Macaca fascicularis HADHA, enoyl-CoA hydratase

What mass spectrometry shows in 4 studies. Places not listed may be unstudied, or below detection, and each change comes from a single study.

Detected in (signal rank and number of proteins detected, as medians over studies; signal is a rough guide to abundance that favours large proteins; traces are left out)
  sperm [rank 30 of 1500 (1 study)]
  liver [rank 240 of 4300 (1 study)]
  spinal cord [rank 470 of 5200 (1 study)]
  cerebral cortex [rank 590 of 5300 (1 study)]

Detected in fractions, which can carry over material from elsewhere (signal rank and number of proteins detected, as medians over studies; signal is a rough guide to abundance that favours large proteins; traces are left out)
  cerebral cortex, synaptosomes [rank 490 of 7900 (1 study)]